## Schizosaccharomyces pombe SPAC8F11.04 Putative ribosome biogenesis protein C8F11.04

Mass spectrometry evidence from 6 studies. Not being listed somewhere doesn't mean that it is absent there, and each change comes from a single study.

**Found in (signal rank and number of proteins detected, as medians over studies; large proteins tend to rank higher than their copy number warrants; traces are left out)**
* cultured cells  rank 810 of 2400 (3 studies, 770 to 840)

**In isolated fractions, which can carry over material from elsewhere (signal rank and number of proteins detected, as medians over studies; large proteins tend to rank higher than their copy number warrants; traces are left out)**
* cultured cells, culture medium  rank 580 of 2800 (1 study)

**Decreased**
* Schizosaccharomyces pombe whole-cell lysates; phosphate-free medium for 4 h vs before starvation: 1.6-fold
* Schizosaccharomyces pombe whole-cell lysates; phosphate-free medium for 8 h vs before starvation: 2.6-fold
* Schizosaccharomyces pombe whole-cell lysates; phosphate-free medium for 12 h vs before starvation: 3-fold
* Schizosaccharomyces pombe whole-cell lysates; phosphate-free medium for 24 h vs before starvation: 3.5-fold

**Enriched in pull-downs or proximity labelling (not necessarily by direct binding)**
* anti-GFP pull-downs from fission yeast cells; Hap2-GFP pull-down vs untagged control: 18-fold (n=3)